Bos taurus MET Hepatocyte growth factor receptor

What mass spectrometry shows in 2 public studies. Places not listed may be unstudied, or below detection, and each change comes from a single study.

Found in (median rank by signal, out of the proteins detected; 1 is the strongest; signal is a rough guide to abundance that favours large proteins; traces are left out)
MDBK cells: #2000 of 3100 (1 study)
MDBK cells (Bos taurus with Caprine alphaherpesvirus 1): #2100 of 3100 (1 study)

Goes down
primary bovine myoblast lines derived from skeletal muscle and expanded in culture | conventional differentiation medium vs undifferentiated myoblasts in myoblast medium | 1.4x (n=2)